**2-oxoglutarate (2OG) and Fe(II)-dependent oxygenase superfamily protein (At5g48020) in Arabidopsis thaliana**

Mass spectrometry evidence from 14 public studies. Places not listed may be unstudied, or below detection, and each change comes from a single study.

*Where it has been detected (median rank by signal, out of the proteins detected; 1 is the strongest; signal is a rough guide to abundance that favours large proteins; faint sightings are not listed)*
  rosette | #1100 of 2500 (1 study)
  root | #2600 of 7100 (4 studies, 1700 to 3400)
  leaf epidermis | #2000 of 3700 (1 study)
  leaf epidermis (Arabidopsis thaliana with Fusarium graminearum) | #2000 of 3600 (1 study)
  seedling | #2900 of 6100 (3 studies, 2000 to 4200)
  whole plant | #2700 of 4600 (2 studies, 2400 to 2900)
  leaf | #2400 of 3500 (2 studies, 1800 to 3000)
  shoot | #3300 of 6100 (2 studies, 2600 to 3900)
  cell suspension culture | #3000 of 4800 (1 study)

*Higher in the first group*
  carbon starvation vs control with carbon [Arabidopsis thaliana Col-0 plants]: 1.6-fold (n=4)
  carbon starvation vs control with carbon, in atg5 knockout [Arabidopsis thaliana plants]: 3.3-fold (n=4)
  nitrogen starvation vs control with nitrogen, in atg5 knockout [Arabidopsis thaliana plants]: 1.7-fold (n=4)
  carbon starvation vs control with carbon, in atg7 knockout [Arabidopsis thaliana plants]: 2.8-fold (n=4); this study has 3 more such comparisons